# SLC8A1 Sodium/calcium exchanger 1, Macaca fascicularis

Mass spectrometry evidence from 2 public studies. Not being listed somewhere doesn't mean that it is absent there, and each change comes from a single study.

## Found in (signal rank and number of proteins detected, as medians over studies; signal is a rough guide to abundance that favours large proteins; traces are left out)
  cerebral cortex	#940 of 5300 (1 study)
  spinal cord	#2200 of 5200 (1 study)

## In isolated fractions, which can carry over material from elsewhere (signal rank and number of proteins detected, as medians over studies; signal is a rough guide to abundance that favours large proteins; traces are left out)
  cerebral cortex, synaptosomes	#900 of 7900 (1 study)